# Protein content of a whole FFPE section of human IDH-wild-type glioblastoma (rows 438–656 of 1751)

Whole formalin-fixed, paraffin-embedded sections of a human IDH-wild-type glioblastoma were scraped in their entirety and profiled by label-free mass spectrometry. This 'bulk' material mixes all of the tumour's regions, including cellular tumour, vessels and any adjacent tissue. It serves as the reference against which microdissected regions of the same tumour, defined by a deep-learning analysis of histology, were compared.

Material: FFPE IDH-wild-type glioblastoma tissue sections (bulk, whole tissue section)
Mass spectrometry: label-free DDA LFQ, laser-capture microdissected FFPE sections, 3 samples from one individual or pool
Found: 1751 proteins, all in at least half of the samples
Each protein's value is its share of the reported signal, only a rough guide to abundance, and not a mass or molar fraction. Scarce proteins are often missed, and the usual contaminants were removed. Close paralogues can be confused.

gene	protein id	name	share (ppm)
PCMT1	P22061	Protein-L-isoaspartate(D-aspartate) O-methyltransferase	170
PAFAH1B3	Q15102	Platelet-activating factor acetylhydrolase IB subunit alpha1	170
SRSF7	Q16629	Serine/arginine-rich splicing factor 7	170
DECR1	Q16698	2,4-dienoyl-CoA reductase [(3E)-enoyl-CoA-producing], mitochondrial	170
CAPN1	P07384	Calpain-1 catalytic subunit	170
DSTN	P60981	Destrin	170
COL28A1	Q2UY09	Collagen alpha-1(XXVIII) chain	170
ATP6V1B2	P21281	V-type proton ATPase subunit B, brain isoform	160
OTUB1	Q96FW1	Ubiquitin thioesterase OTUB1	160
RPS14	P62263	Small ribosomal subunit protein uS11	160
ESD	P10768	S-formylglutathione hydrolase	160
DPYSL5	Q9BPU6	Dihydropyrimidinase-related protein 5	160
ALDH6A1	Q02252	Methylmalonate-semialdehyde/malonate-semialdehyde dehydrogenase [acylating], mitochondrial	160
PYGL	P06737	Glycogen phosphorylase, liver form	160
NACA	Q13765	Nascent polypeptide-associated complex subunit alpha	160
GNB2	P62879	Guanine nucleotide-binding protein G(I)/G(S)/G(T) subunit beta-2	160
RAC1/RAC3	P63000	Ras-related C3 botulinum toxin substrate 1	160
ELAVL1	Q15717	ELAV-like protein 1	160
UCHL1	P09936	Ubiquitin carboxyl-terminal hydrolase isozyme L1	160
NPM1	P06748	Nucleophosmin	160
ALDH7A1	P49419	Alpha-aminoadipic semialdehyde dehydrogenase	160
VDAC2	P45880	Non-selective voltage-gated ion channel VDAC2	160
RPL24	P83731	Large ribosomal subunit protein eL24	160
ATP6V1A	P38606	V-type proton ATPase catalytic subunit A	160
SLC25A3	Q00325	Solute carrier family 25 member 3	160
HINT1	P49773	Adenosine 5'-monophosphoramidase HINT1	160
DBN1	Q16643	Drebrin	160
RCN1	Q15293	Reticulocalbin-1	160
GLO1	Q04760	Lactoylglutathione lyase	160
NAP1L4	Q99733	Nucleosome assembly protein 1-like 4	160
CS	O75390	Citrate synthase, mitochondrial	160
AKR1A1	P14550	Aldo-keto reductase family 1 member A1	160
RPLP1	P05386	Large ribosomal subunit protein P1	160
SSBP1	Q04837	Single-stranded DNA-binding protein, mitochondrial	160
RPS19	P39019	Small ribosomal subunit protein eS19	160
KCTD12	Q96CX2	BTB/POZ domain-containing protein KCTD12	160
SDHA	P31040	Succinate dehydrogenase [ubiquinone] flavoprotein subunit, mitochondrial	160
ECH1	Q13011	Delta(3,5)-Delta(2,4)-dienoyl-CoA isomerase, mitochondrial	160
OGN	P20774	Mimecan	150
HLA-A	P04439	HLA class I histocompatibility antigen, A alpha chain	150
DLD	P09622	Dihydrolipoyl dehydrogenase, mitochondrial	150
FUS	P35637	RNA-binding protein FUS	150
RPS13	P62277	Small ribosomal subunit protein uS15	150
GOT2	P00505	Aspartate aminotransferase, mitochondrial	150
HNRNPAB	Q99729	Heterogeneous nuclear ribonucleoprotein A/B	150
LAMP1	P11279	Lysosome-associated membrane glycoprotein 1	150
ATP5PB	P24539	ATP synthase peripheral stalk subunit b, mitochondrial	150
MT-CO2	P00403	Cytochrome c oxidase subunit 2	150
DDX3X	A0A2R8Y5G6	ATP-dependent RNA helicase DDX3X	150
NSF	P46459	Vesicle-fusing ATPase	150
ORM1	P02763	Alpha-1-acid glycoprotein 1	150
ETFB	P38117	Electron transfer flavoprotein subunit beta	150
SRSF3	P84103	Serine/arginine-rich splicing factor 3	140
PA2G4	Q9UQ80	Proliferation-associated protein 2G4	140
HSPA2	P54652	Heat shock-related 70 kDa protein 2	140
DDX5	P17844	Probable ATP-dependent RNA helicase DDX5	140
ALYREF	Q86V81	THO complex subunit 4	140
PTX3	P26022	Pentraxin-related protein PTX3	140
HNRNPDL	O14979	Heterogeneous nuclear ribonucleoprotein D-like	140
RPL11	P62913	Large ribosomal subunit protein uL5	140
MVP	Q14764	Major vault protein	140
NIPSNAP2	O75323	Protein NipSnap homolog 2	140
CDK6	Q00534	Cyclin-dependent kinase 6	140
PRDX3	P30048	Thioredoxin-dependent peroxide reductase, mitochondrial	140
RAB2A	P61019	Ras-related protein Rab-2A	140
TPP1	O14773	Tripeptidyl-peptidase 1	140
RPL15	P61313	Large ribosomal subunit protein eL15	140
CYCS	P99999	Cytochrome c	140
DCLK1	O15075	Serine/threonine-protein kinase DCLK1	140
HBG1	P69891	Hemoglobin subunit gamma-1	140
APRT	P07741	Adenine phosphoribosyltransferase	140
TNPO1	Q92973	Transportin-1	140
RPS24	P62847	Small ribosomal subunit protein eS24	130
CTNNA2	P26232	Catenin alpha-2	130
LAMB1	P07942	Laminin subunit beta-1	130
DDOST	P39656	Dolichyl-diphosphooligosaccharide--protein glycosyltransferase 48 kDa subunit	130
SNRNP70	P08621	U1 small nuclear ribonucleoprotein 70 kDa	130
IGKV3-20	P01619	Immunoglobulin kappa variable 3-20	130
RUVBL1	Q9Y265	RuvB-like 1	130
HNRNPUL2	Q1KMD3	Heterogeneous nuclear ribonucleoprotein U-like protein 2	130
HEPACAM	Q14CZ8	Hepatic and glial cell adhesion molecule	130
AKR1B1	P15121	Aldo-keto reductase family 1 member B1	130
COL12A1	Q99715	Collagen alpha-1(XII) chain	130
SARS1	P49591	Serine--tRNA ligase, cytoplasmic	130
DYNLRB1/DYNLRB2	Q9NP97	Dynein light chain roadblock-type 1	130
CCT7	Q99832	T-complex protein 1 subunit eta	130
RPL23A	P62750	Large ribosomal subunit protein uL23	130
AP2B1	P63010	AP-2 complex subunit beta	130
NSFL1C	Q9UNZ2	NSFL1 cofactor p47	130
EPB41L2	O43491	Band 4.1-like protein 2	130
RPS3A	P61247	Small ribosomal subunit protein eS1	130
TPM1	F5H7S3	Tropomyosin 1	130
PRPF6	O94906	Pre-mRNA-processing factor 6	130
PSPC1	Q8WXF1	Paraspeckle component 1	130
ADD1	P35611	Alpha-adducin	130
CRIP2	P52943	Cysteine-rich protein 2	130
RPL12	P30050	Large ribosomal subunit protein uL11	130
PHPT1	Q9NRX4	14 kDa phosphohistidine phosphatase	120
CAPG	P40121	Macrophage-capping protein	120
PSMA1	P25786	Proteasome subunit alpha type-1	120
PSMA6	P60900	Proteasome subunit alpha type-6	120
DLST	P36957	Dihydrolipoyllysine-residue succinyltransferase component of 2-oxoglutarate dehydrogenase complex, mitochondrial	120
APEX1	P27695	DNA repair nuclease/redox regulator APEX1	120
RPL26L1/RPL26	Q9UNX3	Ribosomal protein uL24-like	120
ACTR2	P61160	Actin-related protein 2	120
RPS6	P62753	Small ribosomal subunit protein eS6	120
SSB	P05455	Lupus La protein	120
RPL14	P50914	Large ribosomal subunit protein eL14	120
ANKRD30A	Q9BXX3	Ankyrin repeat domain-containing protein 30A	120
RTCB	Q9Y3I0	RNA-splicing ligase RtcB homolog	120
SLC25A4	P12235	ADP/ATP translocase 1	120
ASMTL	O95671	Probable bifunctional dTTP/UTP pyrophosphatase/methyltransferase protein	120
GPD2	P43304	Glycerol-3-phosphate dehydrogenase, mitochondrial	120
TBCA	O75347	Tubulin-specific chaperone A	120
GMFB	P60983	Glia maturation factor beta	120
RPN2	P04844	Dolichyl-diphosphooligosaccharide--protein glycosyltransferase subunit 2	120
ABAT	P80404	4-aminobutyrate aminotransferase, mitochondrial	120
RALY	Q9UKM9	RNA-binding protein Raly	120
GNA11/GNA14	P29992	Guanine nucleotide-binding protein subunit alpha-11	120
SSR4	P51571	Translocon-associated protein subunit delta	120
SLC2A1	P11166	Solute carrier family 2, facilitated glucose transporter member 1	120
TUBA1B	P68363	Tubulin alpha-1B chain	120
RBM3	P98179	RNA-binding protein 3	120
GNAQ	P50148	Guanine nucleotide-binding protein G(q) subunit alpha	110
PPP2CA/PPP2CB	P67775	Serine/threonine-protein phosphatase 2A catalytic subunit alpha isoform	110
ERH	P84090	Enhancer of rudimentary homolog	110
TGFBI	Q15582	Transforming growth factor-beta-induced protein ig-h3	110
ITGAV	P06756	Integrin alpha-V	110
LONP1	P36776	Lon protease homolog, mitochondrial	110
PSMC4	P43686	26S proteasome regulatory subunit 6B	110
CAPN2	P17655	Calpain-2 catalytic subunit	110
AQP1	P29972	Aquaporin-1	110
GET3	O43681	ATPase GET3	110
TPD52L2	O43399	Tumor protein D54	110
RRBP1	Q9P2E9	Ribosome-binding protein 1	110
RPS15A	P62244	Small ribosomal subunit protein uS8	110
GLIPR2	Q9H4G4	Golgi-associated plant pathogenesis-related protein 1	110
CPNE3	O75131	Copine-3	110
COX6C	P09669	Cytochrome c oxidase subunit 6C	110
GATM	P50440	Glycine amidinotransferase, mitochondrial	110
RBBP4/RBBP7	Q09028	Histone-binding protein RBBP4	110
ANKFY1	Q9P2R3	Rabankyrin-5	110
APPL1	Q9UKG1	DCC-interacting protein 13-alpha	110
EPHX1	P07099	Epoxide hydrolase 1	110
PSMA5	P28066	Proteasome subunit alpha type-5	110
PSMA2	P25787	Proteasome subunit alpha type-2	110
SNRNP200	O75643	U5 small nuclear ribonucleoprotein 200 kDa helicase	110
PCBP2	Q15366	Poly(rC)-binding protein 2	110
ACAA2	P42765	3-ketoacyl-CoA thiolase, mitochondrial	110
CSRP1	P21291	Cysteine and glycine-rich protein 1	110
UQCRC1	P31930	Cytochrome b-c1 complex subunit 1, mitochondrial	110
PPP1R7	Q15435	Protein phosphatase 1 regulatory subunit 7	110
ENOPH1	Q9UHY7	Enolase-phosphatase E1	110
PAFAH1B1	P43034	Platelet-activating factor acetylhydrolase IB subunit beta	110
ARPC1A	Q92747	Actin-related protein 2/3 complex subunit 1A	110
DCLK2	Q8N568	Serine/threonine-protein kinase DCLK2	100
SLC25A5	P05141	ADP/ATP translocase 2	100
DNM1L	O00429	Dynamin-1-like protein	100
POSTN	Q15063	Periostin	100
SHMT2	P34897	Serine hydroxymethyltransferase, mitochondrial	100
IGKV2-28/IGKV2-40/IGKV2D-28/…	A0A075B6P5	Immunoglobulin kappa variable 2-28	100
UQCRC2	P22695	Cytochrome b-c1 complex subunit 2, mitochondrial	100
RCN2	Q14257	Reticulocalbin-2	100
DNM1	Q05193	Dynamin-1	100
EFEMP1	Q12805	EGF-containing fibulin-like extracellular matrix protein 1	100
PDXK	O00764	Pyridoxal kinase	100
PSMA4	P25789	Proteasome subunit alpha type-4	100
PSMC5	P62195	26S proteasome regulatory subunit 8	100
SARNP	P82979	SAP domain-containing ribonucleoprotein	100
NRCAM	Q92823	Neuronal cell adhesion molecule	100
CLIC4	Q9Y696	Chloride intracellular channel protein 4	100
TXNDC17	Q9BRA2	Thioredoxin domain-containing protein 17	100
ARHGAP1	Q07960	Rho GTPase-activating protein 1	100
UBXN1	Q04323	UBX domain-containing protein 1	100
PPP2R2A/PPP2R2D	P63151	Serine/threonine-protein phosphatase 2A 55 kDa regulatory subunit B alpha isoform	99
CORO1C	Q9ULV4	Coronin-1C	99
ARL6IP5	O75915	PRA1 family protein 3	99
TRAP1	Q12931	Heat shock protein 75 kDa, mitochondrial	99
RPL8	P62917	Large ribosomal subunit protein uL2	99
LAMA5	O15230	Laminin subunit alpha-5	99
EIF2S3/EIF2S3B	P41091	Eukaryotic translation initiation factor 2 subunit 3	98
GART	P22102	Trifunctional purine biosynthetic protein adenosine-3	98
ATP1B1	P05026	Sodium/potassium-transporting ATPase subunit beta-1	98
PFN2	G5E9Q6	Profilin	97
LIMA1	Q9UHB6	LIM domain and actin-binding protein 1	97
COPA	P53621	Coatomer subunit alpha	97
PSAT1	Q9Y617	Phosphoserine aminotransferase	96
SRP14	P37108	Signal recognition particle 14 kDa protein	96
LASP1	Q14847	LIM and SH3 domain protein 1	96
RPS25	P62851	Small ribosomal subunit protein eS25	96
CBX3	Q13185	Chromobox protein homolog 3	96
AGT	P01019	Angiotensinogen	95
SEC22B	O75396	Vesicle-trafficking protein SEC22b	95
IGHG4	P01861	Immunoglobulin heavy constant gamma 4	95
LARS1	Q9P2J5	Leucine--tRNA ligase, cytoplasmic	95
FBLN5	Q9UBX5	Fibulin-5	95
NEDD8	Q15843	Ubiquitin-like protein NEDD8	95
BLVRA	P53004	Biliverdin reductase A	94
NOVA1	P51513	RNA-binding protein Nova-1	94
KARS1	Q15046	Lysine--tRNA ligase	94
BGN	P21810	Biglycan	94
DDB1	Q16531	DNA damage-binding protein 1	94
HNRNPA0	Q13151	Heterogeneous nuclear ribonucleoprotein A0	93
UROD	P06132	Uroporphyrinogen decarboxylase	93
ADH5	P11766	Alcohol dehydrogenase class-3	93
S100A11	P31949	Protein S100-A11	93
PFKP	Q01813	ATP-dependent 6-phosphofructokinase, platelet type	92
FH	P07954	Fumarate hydratase, mitochondrial	92
ACOX3	O15254	Peroxisomal acyl-coenzyme A oxidase 3	92
NASP	P49321	Nuclear autoantigenic sperm protein	92
DYNC1LI2	O43237	Cytoplasmic dynein 1 light intermediate chain 2	92
BAZ1B	Q9UIG0	Tyrosine-protein kinase BAZ1B	92
RPS23	P62266	Small ribosomal subunit protein uS12	92
NNT	Q13423	NAD(P) transhydrogenase, mitochondrial	92
PMVK	Q15126	Phosphomevalonate kinase	92
LRRC47	Q8N1G4	Leucine-rich repeat-containing protein 47	91
SH3GL2	Q99962	Endophilin-A1	91
G6PD	P11413	Glucose-6-phosphate 1-dehydrogenase	91
U2AF2	P26368	Splicing factor U2AF 65 kDa subunit	91